# Drosophila melanogaster Ech1

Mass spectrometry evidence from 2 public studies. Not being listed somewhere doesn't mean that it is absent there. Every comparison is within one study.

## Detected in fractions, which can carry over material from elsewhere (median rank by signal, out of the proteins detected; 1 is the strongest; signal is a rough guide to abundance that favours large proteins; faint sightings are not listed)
L2-4 cells, soluble nuclear extract | #340 of 3800 (1 study)
L2-4 cells, chromatin | #450 of 3400 (1 study)
L2-4 cells, membranes | #500 of 3900 (1 study)

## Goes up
dissected guts of adult male Drosophila melanogaster; P. entomophila infection (6 h) vs uninfected: 1.7× (n=5)
dissected guts of adult male Drosophila melanogaster; P. entomophila infection (16 h) vs uninfected: 1.8× (n=5)
dissected guts of adult female Drosophila melanogaster; P. entomophila infection (16 h) vs uninfected: 2.5× (n=5)